Wrn, Bifunctional 3'-5' exonuclease/ATP-dependent helicase WRN, Mus musculus

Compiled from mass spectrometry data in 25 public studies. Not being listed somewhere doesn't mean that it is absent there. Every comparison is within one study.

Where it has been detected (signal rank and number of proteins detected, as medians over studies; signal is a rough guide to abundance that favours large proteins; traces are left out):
- cortical GFP-negative cells [#1200 of 3900 (2 studies, 1100 to 1300)]
- testis [#4100 of 9500 (2 studies, 3500 to 4800)]
- pelvis [#3400 of 6100 (1 study)]
- femur [#3600 of 6200 (1 study)]
- forearm bone [#3800 of 6400 (1 study)]
- Th17 cells [#3900 of 6000 (1 study)]
- B cells [#4500 of 7500 (1 study)]
- embryonic stem cells [#4500 of 7200 (1 study)]
- embryonic fibroblasts [#5100 of 7700 (1 study)]
- glomeruli [#5900 of 9700 (1 study)]
- colon epithelial cells [#5300 of 7700 (1 study)]
- blood progenitor cells [#5600 of 8300 (1 study)]

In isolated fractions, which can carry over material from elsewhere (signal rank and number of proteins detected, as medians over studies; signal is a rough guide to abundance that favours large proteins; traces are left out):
- bone marrow, membranes [#340 of 8500 (1 study)]
- hippocampus, P2 membrane fraction [#470 of 2900 (1 study)]

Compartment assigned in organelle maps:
- nucleus [liver]

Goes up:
- B cells purified from lymph nodes of adult C57BL/6 mice; anti-CD40 + IL-4 (40 h) vs naive: 2.1x (n=3)
- B cells purified from lymph nodes of adult C57BL/6 mice; anti-IgM + anti-CD40 + IL-4 (40 h) vs naive: 2.6x (n=3)
- B cells purified from lymph nodes of adult C57BL/6 mice; anti-IgM + IL-4 (40 h) vs naive: 4.6x (n=3)
- brain of C57BL/6J mice; 4 weeks vs 1 week of age: 10x (n=9)
- CD8 T cells sorted from lymph nodes of P14 TCR-transgenic mice after in vitro peptide stimulation; PD184352 (2 uM) vs no inhibitor, both GP33-stimulated for 24 h: 1.7x (n=3)
- EpCAM+ colonic epithelial cells sorted from distal colon of C57BL/6 mice; wild-type C. rodentium-attached cells (6 dpi) vs uninfected: 3.7x (n=3)
- EpCAM+ colonic epithelial cells sorted from distal colon of C57BL/6 mice; CRM12 C. rodentium-attached cells (6 dpi) vs uninfected: 4.3x (n=3)
- kidney of C57BL/6J mice; 4 weeks vs 1 week of age: 8x (n=10)

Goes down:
- primary B cells from mouse lymph nodes, activated in culture; rapamycin vs no rapamycin, both with anti-IgM + anti-CD40 + IL-4: quantified only in IgM+CD40+IL-4 (n=3)
- CD19+ B cells sorted from lymph nodes of adult C57BL/6 mice; LPS and IL-4 (24 h) vs naive: 1.8x (n=3)
- membrane fraction of bone marrow cells from INR leukemic mice co-cultured with bone marrow endothelial cells; Compound 27 Elovl1 inhibitor (7 days) vs vehicle: 1.9x (n=3)
- primary CD4+ T cells from mice transduced with an empty vector; CD3/CD28 activation for 48 h vs non-stimulated, empty vector: 1.6x (n=4)
- mouse MBEC4 brain microvascular endothelial cells; low arginine vs normal arginine medium, both with DMSO: quantified only in DMSO control (n=3)

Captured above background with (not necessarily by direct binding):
- nucleic acid affinity pull-downs from lysates of mouse RAW 264.7 macrophages; double-stranded ISD vs single-stranded ISD DNA: 16x (n=4)

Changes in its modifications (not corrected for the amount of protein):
- S1044 phosphorylation (O09053): mouse 3T3-L1 adipocytes differentiated in culture; insulin (100 nM, 10 min) vs no insulin, in control cells: 1.7x higher (n=6)
- S1044 phosphorylation (O09053): mouse 3T3-L1 adipocytes differentiated in culture; chronic insulin vs untreated, both insulin-stimulated: 1.9x lower (n=4)
- S1045 phosphorylation (O09053): mouse 3T3-L1 adipocytes differentiated in culture; LY2090314 (100 nM, 20 min) vs DMSO: quantified only in DMSO control (n=4)
- S1045 phosphorylation (O09053): mouse 3T3-L1 adipocytes differentiated in culture; insulin (100 nM, 10 min) vs no insulin, in chronic insulin-treated cells: 19x lower (n=4)
- S1045 phosphorylation (O09053): mouse Ba/F3 pro-B cells expressing JAK2; ruxolitinib and EPO vs EPO alone, wild-type JAK2: 1.9x higher (n=4)
- S1045 phosphorylation (O09053): mouse Ba/F3 pro-B cells expressing JAK2 V617F; Ybx1 shRNA knockdown vs non-targeting shRNA: 2x higher (n=4)
- S1049 phosphorylation (O09053): mouse 3T3-L1 adipocytes differentiated in culture; LY2090314 (100 nM, 20 min) vs DMSO: 1.8x lower (n=4)
- S1049 phosphorylation (O09053): mouse 3T3-L1 adipocytes differentiated in culture; insulin (100 nM, 10 min) vs no insulin, in control cells: 20x lower (n=6)
- S1049 phosphorylation (O09053): mouse 3T3-L1 adipocytes differentiated in culture; dexamethasone vs untreated, both unstimulated: 2.5x lower (n=4)
- S1049 phosphorylation (O09053): mouse Ba/F3 pro-B cells expressing JAK2; ruxolitinib and EPO vs EPO alone, wild-type JAK2: 1.8x higher (n=4)
- S1049 phosphorylation (O09053): mouse Ba/F3 pro-B cells expressing JAK2 V617F; Ybx1 shRNA knockdown vs non-targeting shRNA: 2x higher (n=4)
- S368 phosphorylation (O09053): mouse Ba/F3 cells expressing FLT3-ITD with the insertion in the juxtamembrane domain; quizartinib (24 h) vs untreated: 1.6x higher (n=4)